== Dmel\CG3008 – Serine/threonine-protein kinase RIO3 in Drosophila melanogaster ==

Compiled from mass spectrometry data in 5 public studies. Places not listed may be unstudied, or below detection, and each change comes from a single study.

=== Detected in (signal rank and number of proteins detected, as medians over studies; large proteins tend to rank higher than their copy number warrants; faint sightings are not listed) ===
S2R+ cells | no. 2400 of 4200 (1 study)

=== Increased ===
P. entomophila infection (16 h) vs uninfected [dissected guts of adult male Drosophila melanogaster]: 1.8x (n=5)
P. entomophila infection (16 h) vs uninfected [dissected guts of adult female Drosophila melanogaster]: 2.1x (n=5)
Virilizer knockdown vs lacZ control knockdown [Drosophila S2R+ cells]: 1.8x (n=4)
RpS3 heterozygous mutant vs wild type [wing imaginal discs of third-instar larvae of Drosophila melanogaster]: 2.3x (n=3)

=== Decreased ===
POLγ exonuclease-deficient mtDNA mutator vs tamas wild-type control [fat body of third instar Drosophila melanogaster larvae]: 1.8x (n=4)

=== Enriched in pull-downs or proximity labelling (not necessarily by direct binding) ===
ER BirA*G3-ER vs cytosolic V5-TurboID labeling [NeutrAvidin pull-downs of biotinylated proteins from fat body of Drosophila melanogaster larvae 0 h after wing imaginal disc ablation]: 2.8x (n=3)